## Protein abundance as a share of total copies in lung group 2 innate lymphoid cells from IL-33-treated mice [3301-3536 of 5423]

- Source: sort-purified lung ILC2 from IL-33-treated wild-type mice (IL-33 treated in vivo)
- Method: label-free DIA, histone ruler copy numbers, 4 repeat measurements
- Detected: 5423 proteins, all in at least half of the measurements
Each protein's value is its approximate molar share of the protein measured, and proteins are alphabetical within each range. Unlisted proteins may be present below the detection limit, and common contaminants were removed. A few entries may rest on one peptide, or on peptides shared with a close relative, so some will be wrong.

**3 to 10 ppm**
- Angio-associated migratory protein (Aamp)
- Acetyl-CoA carboxylase 1 (Acaca)
- Disintegrin and metalloproteinase domain-containing protein 10 (Adam10)
- Double-stranded RNA-specific adenosine deaminase (Adar)
- 1-acyl-sn-glycerol-3-phosphate acyltransferase epsilon (Agpat5)
- Dol-P-Man:Man(5)GlcNAc(2)-PP-Dol alpha-1,3-mannosyltransferase (Alg3)
- Anaphase-promoting complex subunit 4 (Anapc4)
- Anaphase-promoting complex subunit 5 (Anapc5)
- Anaphase-promoting complex subunit 7 (Anapc7)
- AP-1 complex subunit sigma-3 (Ap1s3)
- ADP-ribosylation factor-related protein 1 (Arfrp1)
- Rho GTPase-activating protein 17 (Arhgap17)
- Armadillo repeat-containing protein 1 (Armc1)
- Damage-control phosphatase ARMT1 (Armt1)
- ATPase family AAA domain-containing protein 2 (Atad2)
- Arginyl-tRNA--protein transferase 1 (Ate1)
- Cyclic AMP-dependent transcription factor ATF-1 (Atf1)
- ATP synthase mitochondrial F1 complex assembly factor 2 (Atpaf2)
- 2-oxoisovalerate dehydrogenase subunit alpha, mitochondrial (Bckdha)
- Apoptosis regulator Bcl-2 (Bcl2)
- Bisphosphoglycerate mutase (Bpgm)
- 3'(2'),5'-bisphosphate nucleotidase 1 (Bpnt1)
- Bromodomain-containing protein 9 (Brd9)
- Caspase-7 (Casp7)
- Coiled-coil domain-containing protein 134 (Ccdc134)
- Coiled-coil domain-containing protein 43 (Ccdc43)
- Mitochondrial potassium channel (Ccdc51)
- Coiled-coil domain-containing protein 86 (Ccdc86)
- Coiled-coil domain-containing protein 93 (Ccdc93)
- Copper chaperone for superoxide dismutase (Ccs)
- Cyclin-dependent kinase 19 (Cdk19)
- Centromere protein Q (Cenpq)
- Centrosomal protein of 55 kDa (Cep55)
- Ceramide synthase 4 (Cers4)
- Ceramide transfer protein (Cert1)
- Chitinase domain-containing protein 1 (Chid1)
- CLIP-associating protein 2 (Clasp2)
- CAP-Gly domain-containing linker protein 1 (Clip1)
- Lipid scramblase CLPTM1L (Clptm1l)
- Protein canopy homolog 3 (Cnpy3)
- COMM domain-containing protein 10 (Commd10)
- Ubiquinone biosynthesis protein COQ9, mitochondrial (Coq9)
- Adapter molecule crk (Crk)
- Casein kinase I isoform delta (Csnk1d)
- Protein CUSTOS (Custos)
- CXXC-type zinc finger protein 1 (Cxxc1)
- Ubiquitin carboxyl-terminal hydrolase CYLD (Cyld)
- Dual adapter for phosphotyrosine and 3-phosphotyrosine and 3-phosphoinositide (Dapp1)
- Aspartate--tRNA ligase, mitochondrial (Dars2)
- Lariat debranching enzyme (Dbr1)
- ATP-dependent RNA helicase DDX55 (Ddx55)
- Probable ATP-dependent RNA helicase DDX56 (Ddx56)
- DENN domain-containing protein 5A (Dennd5a)
- ATP-dependent RNA helicase DHX8 (Dhx8)
- Dynein, axonemal, heavy chain 11 (Dnah11)
- Deoxynucleotidyltransferase terminal-interacting protein 1 (Dnttip1)
- D-aminoacyl-tRNA deacylase 2 (Dtd2)
- EH domain-binding protein 1-like protein 1 (Ehbp1l1)
- Eukaryotic translation initiation factor 1b (Eif1b)
- EGF domain-specific O-linked N-acetylglucosamine transferase (Eogt)
- Protein 4.1 (Epb41)
- Protein EVI2B (Evi2b)
- Exocyst complex component 2 (Exoc2)
- Exocyst complex component 3 (Exoc3)
- Exocyst complex component 4 (Exoc4)
- Exocyst complex component 5 (Exoc5)
- Protein FAM133B (Fam133b)
- Protein FAM76B (Fam76b)
- F-box/LRR-repeat protein 8 (Fbxl8)
- FRY-like transcription coactivator (Fryl)
- Far upstream element (FUSE)-binding protein 3 (Fubp3)
- Furin (Furin)
- Polypeptide N-acetylgalactosaminyltransferase 12 (Galnt12)
- GTPase-activating protein and VPS9 domain-containing protein 1 (Gapvd1)
- GTP-binding protein GEM (Gem)
- FAD-linked sulfhydryl oxidase ALR (Gfer)
- Ribosome-releasing factor 2, mitochondrial (Gfm2)
- ARF GTPase-activating protein GIT1 (Git1)
- Glycerol kinase (Gk)
- Alpha-galactosidase A (Gla)
- Glycosylated lysosomal membrane protein (Glmp)
- GMP reductase 2 (Gmpr2)
- Guanine nucleotide-binding protein subunit beta-4 (Gnb4)
- Golgin subfamily A member 5 (Golga5)
- Golgi SNAP receptor complex member 1 (Gosr1)
- GPALPP motifs-containing protein 1 (Gpalpp1)
- Glutathione synthetase (Gss)
- General transcription factor 3C polypeptide 4 (Gtf3c4)
- General transcription factor 3C polypeptide 5 (Gtf3c5)
- Protein Hikeshi (Hikeshi)
- Huntingtin-interacting protein 1 (Hip1)
- Iron-sulfur cluster co-chaperone protein HscB (Hscb)
- Heat shock-related 70 kDa protein 2 (Hspa2)
- Gamma-interferon-inducible lysosomal thiol reductase (Ifi30)
- Immunoglobulin kappa chain variable 12-41 (Igkv12-41)
- NF-kappa-B essential modulator (Ikbkg)
- Inosine-5'-monophosphate dehydrogenase 1 (Impdh1)
- Type II inositol 3,4-bisphosphate 4-phosphatase (Inpp4b)
- Inositol polyphosphate 5-phosphatase K (Inpp5k)
- Iron-sulfur cluster assembly 2 homolog, mitochondrial (Isca2)
- Intersectin-2 (Itsn2)
- Kelch domain-containing protein 4 (Klhdc4)
- Ragulator complex protein LAMTOR4 (Lamtor4)
- LIM domain-binding protein 1 (Ldb1)
- LETM1 domain-containing protein 1 (Letmd1)
- DNA ligase 3 (Lig3)
- Leucine-rich repeat and calponin homology domain-containing protein 1 (Lrch1)
- Leucine-rich repeat-containing protein 57 (Lrrc57)
- Leucine-rich repeat flightless-interacting protein 2 (Lrrfip2)
- Lanosterol synthase (Lss)
- Lymphocyte antigen 6A-2/6E-1 (Ly6a)
- Mannosyl-oligosaccharide 1,2-alpha-mannosidase IA (Man1a1)
- Epididymis-specific alpha-mannosidase (Man2b2)
- Alpha-mannosidase 2C1 (Man2c1)
- Dual specificity mitogen-activated protein kinase kinase 5 (Map2k5)
- Malonyl-CoA-acyl carrier protein transacylase, mitochondrial (Mcat)
- Methylcrotonoyl-CoA carboxylase subunit alpha, mitochondrial (Mccc1)
- Mediator of RNA polymerase II transcription subunit 20 (Med20)
- Menin (Men1)
- tRNA (guanine-N(7)-)-methyltransferase (Mettl1)
- Glutathione S-transferase 3, mitochondrial (Mgst3)
- ER membrane protein complex subunit 5 (Mmgt1)
- CDK-activating kinase assembly factor MAT1 (Mnat1)
- Mannose-6-phosphate isomerase (Mpi)
- MORF4 family-associated protein 1 (Mrfap1)
- Large ribosomal subunit protein uL2m (Mrpl2)
- Large ribosomal subunit protein mL43 (Mrpl43)
- Large ribosomal subunit protein mL48 (Mrpl48)
- Small ribosomal subunit protein uS11m (Mrps11)
- Small ribosomal subunit protein uS3m (Mrps24)
- Small ribosomal subunit protein mS31 (Mrps31)
- Magnesium transporter MRS2 homolog, mitochondrial (Mrs2)
- Cytochrome c oxidase subunit 3 (mt-Co3)
- Cytochrome b (Mt-Cyb)
- NADH-ubiquinone oxidoreductase chain 2 (mt-Nd2)
- ATP synthase F(0) complex subunit a (Mtatp6)
- Phosphatidylinositol-3,5-bisphosphate 3-phosphatase MTMR2 (Mtmr2)
- NADH-ubiquinone oxidoreductase chain 5 (Mtnd5)
- N-alpha-acetyltransferase 25, NatB auxiliary subunit (Naa25)
- SOSS complex subunit B1 (Nabp2)
- Nibrin (Nbn)
- Condensin-2 complex subunit G2 (Ncapg2)
- Nipped-B-like protein (Nipbl)
- Nucleolar complex protein 4 homolog (Noc4l)
- Nephronectin (Npnt)
- Origin recognition complex subunit 4 (Orc4)
- Polyadenylate-binding protein-interacting protein 1 (Paip1)
- Protein PALS2 (Pals2)
- Protein polybromo-1 (Pbrm1)
- Ethanolamine-phosphate cytidylyltransferase (Pcyt2)
- PDZ and LIM domain protein 5 (Pdlim5)
- 3-phosphoinositide-dependent protein kinase 1 (Pdpk1)
- PH-interacting protein (Phip)
- Phosphoinositide 3-kinase regulatory subunit 4 (Pik3r4)
- 1-phosphatidylinositol 4,5-bisphosphate phosphodiesterase (Plcb4)
- DNA-directed RNA polymerase III subunit RPC6 (Polr3f)
- Serine/threonine-protein phosphatase 2A 56 kDa regulatory subunit epsilon isoform (Ppp2r5e)
- PRA1 family protein 2 (Praf2)
- Protein arginine N-methyltransferase 3 (Prmt3)
- Prosaposin (Psap)
- Glycogen phosphorylase, liver form (Pygl)
- Ras-related protein Rab-4A (Rab4a)
- Geranylgeranyl transferase type-2 subunit alpha (Rabggta)
- Retinoic acid early-inducible protein 1-beta (Raet1b)
- Ran-binding protein 9 (Ranbp9)
- RNA-binding protein 26 (Rbm26)
- RNA-binding motif protein 6 (Rbm6)
- RNA-binding protein with multiple splicing (Rbpms)
- RalBP1-associated Eps domain-containing protein 1 (Reps1)
- Riboflavin kinase (Rfk)
- Mitochondrial Rho GTPase 2 (Rhot2)
- RNA polymerase II-associated protein 3 (Rpap3)
- Regulation of nuclear pre-mRNA domain-containing protein 2 (Rprd2)
- GTP-binding protein RAD (Rrad)
- Remodeling and spacing factor 1 (Rsf1)
- Probable ribosome biogenesis protein RLP24 (Rsl24d1)
- Histone deacetylase complex subunit SAP130 (Sap130)
- Secretory carrier-associated membrane protein 2 (Scamp2)
- Protein scribble homolog (Scrib)
- Protein sel-1 homolog 1 (Sel1l)
- Heparin cofactor 2 (Serpind1)
- Sigma non-opioid intracellular receptor 1 (Sigmar1)
- Monocarboxylate transporter 4 (Slc16a3)
- Solute carrier family 25 member 45 (Slc25a45)
- Zinc transporter 7 (Slc30a7)
- Acetyl-coenzyme A transporter 1 (Slc33a1)
- Y+L amino acid transporter 2 (Slc7a6)
- Survival motor neuron protein (Smn1)
- Sortilin-related receptor (Sorl1)
- Transcription factor Sp1 (Sp1)
- Signal transducer and activator of transcription 2 (Stat2)
- Stromal interaction molecule 2 (Stim2)
- Syntaxin-binding protein 3 (Stxbp3)
- SURP and G-patch domain-containing protein 1 (Sugp1)
- ATP-dependent RNA helicase SUPV3L1, mitochondrial (Supv3l1)
- Histone-lysine N-methyltransferase SUV39H1 (Suv39h1)
- Tax1-binding protein 3 (Tax1bp3)
- TBC1 domain family member 17 (Tbc1d17)
- TBC1 domain family member 9B (Tbc1d9b)
- Tectonin beta-propeller repeat-containing protein 1 (Tecpr1)
- Serotransferrin (Tf)
- Transmembrane protein 209 (Tmem209)
- Transmembrane protein 214 (Tmem214)
- Dolichyl-diphosphooligosaccharide--protein glycosyltransferase subunit TMEM258 (Tmem258)
- Transmembrane protein 41B (Tmem41b)
- Transmembrane protein 9B (Tmem9b)
- Tumor necrosis factor alpha-induced protein 3 (Tnfaip3)
- TP53-binding protein 1 (Tp53bp1)
- Tripeptidyl-peptidase 1 (Tpp1)
- Trafficking protein particle complex subunit 1 (Trappc1)
- Tripartite motif-containing protein 12A (Trim12a)
- E3 ubiquitin-protein ligase TRIM34A (Trim34a)
- U5 small nuclear ribonucleoprotein TSSC4 (Tssc4)
- Tetratricopeptide repeat protein 38 (Ttc38)
- Alpha-taxilin (Txlna)
- Thioredoxin domain-containing protein 9 (Txndc9)
- Ubiquitin-conjugating enzyme E2 Q1 (Ube2q1)
- Ubiquitin-conjugating enzyme E2 R2 (Ube2r2)
- E3 ubiquitin-protein ligase UBR4 (Ubr4)
- E3 ubiquitin-protein ligase UBR5 (Ubr5)
- Uridine-cytidine kinase 1 (Uck1)
- Ufm1-specific protease 2 (Ufsp2)
- Vesicle-associated membrane protein 7 (Vamp7)
- Vascular endothelial zinc finger 1 (Vezf1)
- WASH complex subunit 1 (Washc1)
- WD repeat and HMG-box DNA-binding protein 1 (Wdhd1)
- pre-mRNA 3' end processing protein WDR33 (Wdr33)
- WD repeat-containing protein 37 (Wdr37)
- tRNA (guanine-N(7)-)-methyltransferase non-catalytic subunit WDR4 (Wdr4)
- WD repeat-containing protein 76 (Wdr76)
- XIAP-associated factor 1 (Xaf1)
- Tyrosine--tRNA ligase, mitochondrial (Yars2)
- YEATS domain-containing protein 4 (Yeats4)
- ATP-dependent zinc metalloprotease YME1L1 (Yme1l1)
- Zinc finger and BTB domain-containing protein 7A (Zbtb7a)
- Zinc finger protein 830 (Znf830)